# Proteins in abundant-protein-depleted serum from healthy human adults (rows 1–184 of 736)

Fasting venous serum was collected from healthy adults who served as controls in a long-COVID study. Their COVID-19-negative status was confirmed by repeated PCR and the absence of SARS-CoV-2 antibodies. Before analysis, the serum was passed through an immunoaffinity column that removes fourteen of the most abundant plasma proteins. This depletion lets lower-abundance proteins be measured.

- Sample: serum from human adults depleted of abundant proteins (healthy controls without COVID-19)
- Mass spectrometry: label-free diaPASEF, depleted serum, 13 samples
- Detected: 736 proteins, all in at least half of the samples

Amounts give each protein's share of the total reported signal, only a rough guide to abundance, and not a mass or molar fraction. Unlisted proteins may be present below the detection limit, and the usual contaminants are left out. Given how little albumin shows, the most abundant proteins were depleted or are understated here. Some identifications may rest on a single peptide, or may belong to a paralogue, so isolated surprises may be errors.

{"rank": 1, "gene name": "HPX", "share (%)": 4.7, "found in": "13/13"}
{"rank": 2, "gene name": "ALB", "share (%)": 3.7, "found in": "13/13"}
{"rank": 3, "gene name": "CFH", "share (%)": 3.5, "found in": "13/13"}
{"rank": 4, "gene name": "GC", "share (%)": 2.8, "found in": "13/13"}
{"rank": 5, "gene name": "TF", "share (%)": 2.7, "found in": "13/13"}
{"rank": 6, "gene name": "CP", "share (%)": 2.4, "found in": "13/13"}
{"rank": 7, "gene name": "VTN", "share (%)": 2.4, "found in": "13/13"}
{"rank": 8, "gene name": "APOH", "share (%)": 2.3, "found in": "13/13"}
{"rank": 9, "gene name": "HP", "share (%)": 2.3, "found in": "13/13"}
{"rank": 10, "gene name": "ITIH2", "share (%)": 2.2, "found in": "13/13"}
{"rank": 11, "gene name": "CFB", "share (%)": 2.2, "found in": "13/13"}
{"rank": 12, "gene name": "AFM", "share (%)": 2.1, "found in": "13/13"}
{"rank": 13, "gene name": "A1BG", "share (%)": 2.1, "found in": "13/13"}
{"rank": 14, "gene name": "KNG1", "share (%)": 1.8, "found in": "13/13"}
{"rank": 15, "gene name": "SERPINA3", "share (%)": 1.8, "found in": "13/13"}
{"rank": 16, "gene name": "APOB", "share (%)": 1.6, "found in": "13/13"}
{"rank": 17, "gene name": "APOA4", "share (%)": 1.6, "found in": "13/13"}
{"rank": 18, "gene name": "PLG", "share (%)": 1.5, "found in": "13/13"}
{"rank": 19, "gene name": "APOA1", "share (%)": 1.5, "found in": "13/13"}
{"rank": 20, "gene name": "AMBP", "share (%)": 1.5, "found in": "10/13"}
{"rank": 21, "gene name": "AHSG", "share (%)": 1.5, "found in": "13/13"}
{"rank": 22, "gene name": "ITIH1", "share (%)": 1.4, "found in": "13/13"}
{"rank": 23, "gene name": "ITIH4", "share (%)": 1.4, "found in": "13/13"}
{"rank": 24, "gene name": "A2M", "share (%)": 1.4, "found in": "13/13"}
{"rank": 25, "gene name": "SERPING1", "share (%)": 1.4, "found in": "13/13"}
{"rank": 26, "gene name": "RBP4", "share (%)": 1.3, "found in": "13/13"}
{"rank": 27, "gene name": "C4B", "share (%)": 1.3, "found in": "13/13"}
{"rank": 28, "gene name": "APOA2", "share (%)": 1.3, "found in": "13/13"}
{"rank": 29, "gene name": "C4BPA", "share (%)": 1.2, "found in": "13/13"}
{"rank": 30, "gene name": "IGHA1", "share (%)": 1.2, "found in": "13/13"}
{"rank": 31, "gene name": "F2", "share (%)": 1.1, "found in": "13/13"}
{"rank": 32, "gene name": "SERPINC1", "share (%)": 1.1, "found in": "13/13"}
{"rank": 33, "gene name": "SERPINA1", "share (%)": 0.98, "found in": "13/13"}
{"rank": 34, "gene name": "GSN", "share (%)": 0.95, "found in": "13/13"}
{"rank": 35, "gene name": "HRG", "share (%)": 0.95, "found in": "13/13"}
{"rank": 36, "gene name": "SERPIND1", "share (%)": 0.95, "found in": "13/13"}
{"rank": 37, "gene name": "AGT", "share (%)": 0.89, "found in": "13/13"}
{"rank": 38, "gene name": "C3", "share (%)": 0.88, "found in": "13/13"}
{"rank": 39, "gene name": "CLU", "share (%)": 0.86, "found in": "13/13"}
{"rank": 40, "gene name": "CFI", "share (%)": 0.82, "found in": "13/13"}
{"rank": 41, "gene name": "SERPINF2", "share (%)": 0.78, "found in": "13/13"}
{"rank": 42, "gene name": "C5", "share (%)": 0.71, "found in": "13/13"}
{"rank": 43, "gene name": "ORM1", "share (%)": 0.66, "found in": "13/13"}
{"rank": 44, "gene name": "IGKC", "share (%)": 0.63, "found in": "13/13"}
{"rank": 45, "gene name": "IGLC2", "share (%)": 0.62, "found in": "13/13"}
{"rank": 46, "gene name": "PGLYRP2", "share (%)": 0.62, "found in": "13/13"}
{"rank": 47, "gene name": "IGHG1", "share (%)": 0.61, "found in": "13/13"}
{"rank": 48, "gene name": "IGHG3", "share (%)": 0.6, "found in": "13/13"}
{"rank": 49, "gene name": "C9", "share (%)": 0.59, "found in": "13/13"}
{"rank": 50, "gene name": "F12", "share (%)": 0.59, "found in": "13/13"}
{"rank": 51, "gene name": "C8G", "share (%)": 0.55, "found in": "13/13"}
{"rank": 52, "gene name": "AZGP1", "share (%)": 0.5, "found in": "13/13"}
{"rank": 53, "gene name": "IGHG4", "share (%)": 0.49, "found in": "13/13"}
{"rank": 54, "gene name": "C2", "share (%)": 0.47, "found in": "13/13"}
{"rank": 55, "gene name": "FN1", "share (%)": 0.46, "found in": "13/13"}
{"rank": 56, "gene name": "LUM", "share (%)": 0.44, "found in": "13/13"}
{"rank": 57, "gene name": "C8A", "share (%)": 0.43, "found in": "13/13"}
{"rank": 58, "gene name": "HBB", "share (%)": 0.42, "found in": "13/13"}
{"rank": 59, "gene name": "APOE", "share (%)": 0.41, "found in": "13/13"}
{"rank": 60, "gene name": "IGHM", "share (%)": 0.39, "found in": "13/13"}
{"rank": 61, "gene name": "BCHE", "share (%)": 0.39, "found in": "13/13"}
{"rank": 62, "gene name": "ITIH3", "share (%)": 0.38, "found in": "13/13"}
{"rank": 63, "gene name": "C6", "share (%)": 0.37, "found in": "13/13"}
{"rank": 64, "gene name": "PROS1", "share (%)": 0.37, "found in": "13/13"}
{"rank": 65, "gene name": "CFP", "share (%)": 0.37, "found in": "13/13"}
{"rank": 66, "gene name": "CLEC3B", "share (%)": 0.37, "found in": "13/13"}
{"rank": 67, "gene name": "CPN2", "share (%)": 0.36, "found in": "13/13"}
{"rank": 68, "gene name": "FCN3", "share (%)": 0.36, "found in": "13/13"}
{"rank": 69, "gene name": "C7", "share (%)": 0.34, "found in": "13/13"}
{"rank": 70, "gene name": "PPBP", "share (%)": 0.34, "found in": "13/13"}
{"rank": 71, "gene name": "GPX3", "share (%)": 0.33, "found in": "13/13"}
{"rank": 72, "gene name": "ORM2", "share (%)": 0.32, "found in": "13/13"}
{"rank": 73, "gene name": "SERPINA7", "share (%)": 0.31, "found in": "13/13"}
{"rank": 74, "gene name": "C1S", "share (%)": 0.3, "found in": "13/13"}
{"rank": 75, "gene name": "F10", "share (%)": 0.3, "found in": "13/13"}
{"rank": 76, "gene name": "SERPINA6", "share (%)": 0.29, "found in": "13/13"}
{"rank": 77, "gene name": "IGFALS", "share (%)": 0.28, "found in": "13/13"}
{"rank": 78, "gene name": "HABP2", "share (%)": 0.27, "found in": "13/13"}
{"rank": 79, "gene name": "LRG1", "share (%)": 0.27, "found in": "13/13"}
{"rank": 80, "gene name": "APOC3", "share (%)": 0.27, "found in": "13/13"}
{"rank": 81, "gene name": "IGHG2", "share (%)": 0.26, "found in": "13/13"}
{"rank": 82, "gene name": "SERPINA4", "share (%)": 0.25, "found in": "13/13"}
{"rank": 83, "gene name": "SERPINF1", "share (%)": 0.23, "found in": "13/13"}
{"rank": 84, "gene name": "CPN1", "share (%)": 0.23, "found in": "13/13"}
{"rank": 85, "gene name": "F13B", "share (%)": 0.22, "found in": "13/13"}
{"rank": 86, "gene name": "CPB2", "share (%)": 0.21, "found in": "13/13"}
{"rank": 87, "gene name": "HBA1", "share (%)": 0.2, "found in": "13/13"}
{"rank": 88, "gene name": "KLKB1", "share (%)": 0.2, "found in": "13/13"}
{"rank": 89, "gene name": "BTD", "share (%)": 0.2, "found in": "13/13"}
{"rank": 90, "gene name": "C8B", "share (%)": 0.2, "found in": "13/13"}
{"rank": 91, "gene name": "SAA4", "share (%)": 0.2, "found in": "13/13"}
{"rank": 92, "gene name": "APCS", "share (%)": 0.19, "found in": "13/13"}
{"rank": 93, "gene name": "C4A", "share (%)": 0.18, "found in": "13/13"}
{"rank": 94, "gene name": "APOD", "share (%)": 0.17, "found in": "13/13"}
{"rank": 95, "gene name": "CFHR2", "share (%)": 0.17, "found in": "13/13"}
{"rank": 96, "gene name": "CNDP1", "share (%)": 0.16, "found in": "13/13"}
{"rank": 97, "gene name": "SELENOP", "share (%)": 0.15, "found in": "13/13"}
{"rank": 98, "gene name": "PON1", "share (%)": 0.14, "found in": "13/13"}
{"rank": 99, "gene name": "C1R", "share (%)": 0.14, "found in": "13/13"}
{"rank": 100, "gene name": "ECM1", "share (%)": 0.14, "found in": "13/13"}
{"rank": 101, "gene name": "FETUB", "share (%)": 0.14, "found in": "13/13"}
{"rank": 102, "gene name": "IGHA2", "share (%)": 0.13, "found in": "13/13"}
{"rank": 103, "gene name": "F9", "share (%)": 0.13, "found in": "13/13"}
{"rank": 104, "gene name": "C1RL", "share (%)": 0.13, "found in": "13/13"}
{"rank": 105, "gene name": "C4BPB", "share (%)": 0.12, "found in": "13/13"}
{"rank": 106, "gene name": "TTR", "share (%)": 0.12, "found in": "13/13"}
{"rank": 107, "gene name": "GP1BA", "share (%)": 0.12, "found in": "13/13"}
{"rank": 108, "gene name": "ATRN", "share (%)": 0.11, "found in": "13/13"}
{"rank": 109, "gene name": "MUCL1", "share (%)": 0.11, "found in": "13/13"}
{"rank": 110, "gene name": "HGFAC", "share (%)": 0.11, "found in": "13/13"}
{"rank": 111, "gene name": "CFHR1", "share (%)": 0.1, "found in": "13/13"}
{"rank": 112, "gene name": "LPA", "share (%)": 0.1, "found in": "13/13"}
{"rank": 113, "gene name": "SERPINA10", "share (%)": 0.1, "found in": "13/13"}
{"rank": 114, "gene name": "APOC1", "share (%)": 0.1, "found in": "13/13"}
{"rank": 115, "gene name": "C1QC", "share (%)": 0.098, "found in": "13/13"}
{"rank": 116, "gene name": "APOC2", "share (%)": 0.097, "found in": "13/13"}
{"rank": 117, "gene name": "JCHAIN", "share (%)": 0.095, "found in": "13/13"}
{"rank": 118, "gene name": "THBS1", "share (%)": 0.093, "found in": "13/13"}
{"rank": 119, "gene name": "IGFBP3", "share (%)": 0.089, "found in": "13/13"}
{"rank": 120, "gene name": "CRP", "share (%)": 0.088, "found in": "13/13"}
{"rank": 121, "gene name": "CD5L", "share (%)": 0.085, "found in": "13/13"}
{"rank": 122, "gene name": "CD14", "share (%)": 0.082, "found in": "13/13"}
{"rank": 123, "gene name": "MST1", "share (%)": 0.081, "found in": "13/13"}
{"rank": 124, "gene name": "CHL1", "share (%)": 0.079, "found in": "13/13"}
{"rank": 125, "gene name": "PROC", "share (%)": 0.078, "found in": "13/13"}
{"rank": 126, "gene name": "SPARC", "share (%)": 0.078, "found in": "13/13"}
{"rank": 127, "gene name": "IGHV1-18", "share (%)": 0.076, "found in": "13/13"}
{"rank": 128, "gene name": "HPR", "share (%)": 0.076, "found in": "13/13"}
{"rank": 129, "gene name": "SELL", "share (%)": 0.075, "found in": "13/13"}
{"rank": 130, "gene name": "IGKV3-20", "share (%)": 0.073, "found in": "13/13"}
{"rank": 131, "gene name": "APOM", "share (%)": 0.071, "found in": "13/13"}
{"rank": 132, "gene name": "FGA", "share (%)": 0.07, "found in": "13/13"}
{"rank": 133, "gene name": "GPLD1", "share (%)": 0.068, "found in": "13/13"}
{"rank": 134, "gene name": "IGKV3-11", "share (%)": 0.067, "found in": "13/13"}
{"rank": 135, "gene name": "PZP", "share (%)": 0.062, "found in": "13/13"}
{"rank": 136, "gene name": "CD44", "share (%)": 0.061, "found in": "13/13"}
{"rank": 137, "gene name": "CFD", "share (%)": 0.06, "found in": "13/13"}
{"rank": 138, "gene name": "PRG4", "share (%)": 0.058, "found in": "13/13"}
{"rank": 139, "gene name": "SHBG", "share (%)": 0.058, "found in": "13/13"}
{"rank": 140, "gene name": "DEFA1", "share (%)": 0.055, "found in": "13/13"}
{"rank": 141, "gene name": "MASP1", "share (%)": 0.055, "found in": "13/13"}
{"rank": 142, "gene name": "CDH5", "share (%)": 0.054, "found in": "13/13"}
{"rank": 143, "gene name": "F5", "share (%)": 0.053, "found in": "13/13"}
{"rank": 144, "gene name": "FBLN1", "share (%)": 0.052, "found in": "13/13"}
{"rank": 145, "gene name": "PI16", "share (%)": 0.051, "found in": "13/13"}
{"rank": 146, "gene name": "CSF1R", "share (%)": 0.051, "found in": "13/13"}
{"rank": 147, "gene name": "RCN1", "share (%)": 0.05, "found in": "13/13"}
{"rank": 148, "gene name": "LGALS3BP", "share (%)": 0.049, "found in": "13/13"}
{"rank": 149, "gene name": "IGKV2-28", "share (%)": 0.049, "found in": "13/13"}
{"rank": 150, "gene name": "C1QB", "share (%)": 0.049, "found in": "13/13"}
{"rank": 151, "gene name": "IGHV3-7", "share (%)": 0.048, "found in": "13/13"}
{"rank": 152, "gene name": "CA1", "share (%)": 0.044, "found in": "13/13"}
{"rank": 153, "gene name": "IGF2", "share (%)": 0.042, "found in": "13/13"}
{"rank": 154, "gene name": "LYVE1", "share (%)": 0.042, "found in": "13/13"}
{"rank": 155, "gene name": "C1QA", "share (%)": 0.041, "found in": "13/13"}
{"rank": 156, "gene name": "ACTB", "share (%)": 0.04, "found in": "13/13"}
{"rank": 157, "gene name": "PROZ", "share (%)": 0.04, "found in": "13/13"}
{"rank": 158, "gene name": "LCAT", "share (%)": 0.04, "found in": "13/13"}
{"rank": 159, "gene name": "TGFBI", "share (%)": 0.039, "found in": "13/13"}
{"rank": 160, "gene name": "MCAM", "share (%)": 0.039, "found in": "13/13"}
{"rank": 161, "gene name": "EFEMP1", "share (%)": 0.039, "found in": "13/13"}
{"rank": 162, "gene name": "MASP2", "share (%)": 0.038, "found in": "13/13"}
{"rank": 163, "gene name": "IL1RAP", "share (%)": 0.038, "found in": "13/13"}
{"rank": 164, "gene name": "PTGDS", "share (%)": 0.038, "found in": "13/13"}
{"rank": 165, "gene name": "SRGN", "share (%)": 0.037, "found in": "13/13"}
{"rank": 166, "gene name": "VASN", "share (%)": 0.037, "found in": "13/13"}
{"rank": 167, "gene name": "ADIPOQ", "share (%)": 0.037, "found in": "13/13"}
{"rank": 168, "gene name": "CRISP3", "share (%)": 0.035, "found in": "13/13"}
{"rank": 169, "gene name": "GAPDH", "share (%)": 0.035, "found in": "13/13"}
{"rank": 170, "gene name": "APOC4", "share (%)": 0.035, "found in": "13/13"}
{"rank": 171, "gene name": "TNXB", "share (%)": 0.034, "found in": "13/13"}
{"rank": 172, "gene name": "QSOX1", "share (%)": 0.034, "found in": "13/13"}
{"rank": 173, "gene name": "GP5", "share (%)": 0.033, "found in": "13/13"}
{"rank": 174, "gene name": "COMP", "share (%)": 0.033, "found in": "13/13"}
{"rank": 175, "gene name": "DBH", "share (%)": 0.031, "found in": "13/13"}
{"rank": 176, "gene name": "APOL1", "share (%)": 0.031, "found in": "13/13"}
{"rank": 177, "gene name": "IGKV4-1", "share (%)": 0.03, "found in": "13/13"}
{"rank": 178, "gene name": "SPP2", "share (%)": 0.029, "found in": "13/13"}
{"rank": 179, "gene name": "MBL2", "share (%)": 0.029, "found in": "13/13"}
{"rank": 180, "gene name": "PVR", "share (%)": 0.029, "found in": "13/13"}
{"rank": 181, "gene name": "S100A9", "share (%)": 0.028, "found in": "13/13"}
{"rank": 182, "gene name": "ACTBL2", "share (%)": 0.028, "found in": "13/13"}
{"rank": 183, "gene name": "VWF", "share (%)": 0.028, "found in": "13/13"}
{"rank": 184, "gene name": "IGHV6-1", "share (%)": 0.028, "found in": "13/13"}

Hemopexin, complement factor H, vitamin D-binding protein, ceruloplasmin, vitronectin and other liver-secreted carrier, complement and coagulation proteins rank highest. Albumin, transferrin, haptoglobin, alpha-2-macroglobulin, apolipoprotein A-I and immunoglobulins are among the proteins targeted by the depletion column, so their positions reflect leftover protein, not their true dominance in serum. Further down are shed membrane and vascular proteins at much lower levels, such as endoglin, angiotensin-converting enzyme, dipeptidyl peptidase 4 and CD166.